ysnB Probable metallophosphoesterase YsnB, Bacillus subtilis

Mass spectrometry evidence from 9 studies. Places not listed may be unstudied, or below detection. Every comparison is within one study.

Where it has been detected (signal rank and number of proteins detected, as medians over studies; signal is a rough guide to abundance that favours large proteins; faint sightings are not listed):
* spores and germinating cells; rank 490 of 1500 (1 study)
* pellicle biofilm; rank 1000 of 2500 (1 study)
* spores; rank 840 of 1500 (2 studies, 830 to 850)
* cultured cells; rank 970 of 1700 (5 studies, 780 to 1100)

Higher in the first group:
* 3% ethanol (60 min) vs untreated, in Bacillus subtilis PY79 wild-type cells: 1.6-fold (n=3)
* 3% ethanol (60 min) vs untreated, in stressosome deletion strain, in Bacillus subtilis PY79 cells with clean deletion of rsbRA-rsbS and all other stressosome components: 1.5-fold (n=3)
* 3% ethanol (60 min) vs untreated, in rsbRA/rsbS stop-codon strain, in Bacillus subtilis PY79 cells with stop codons in rsbRA and rsbS and deletion of other stressosome components: 2.4-fold (n=3)
* transition phase vs late exponential phase, wild type, in Bacillus subtilis 168 cells grown in LB: 1.6-fold (n=4)